## PSMD14 (26S proteasome non-ATPase regulatory subunit 14), Macaca fascicularis [G7PKN7]

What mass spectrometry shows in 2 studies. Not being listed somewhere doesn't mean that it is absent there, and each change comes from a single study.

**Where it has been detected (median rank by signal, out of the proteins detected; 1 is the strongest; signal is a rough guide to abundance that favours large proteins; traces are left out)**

- spinal cord  rank 1900 of 5200 (1 study)
- cerebral cortex  rank 2500 of 5300 (1 study)

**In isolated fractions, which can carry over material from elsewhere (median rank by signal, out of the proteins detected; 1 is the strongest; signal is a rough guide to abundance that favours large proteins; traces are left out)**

- cerebral cortex, synaptosomes  rank 1700 of 7900 (1 study)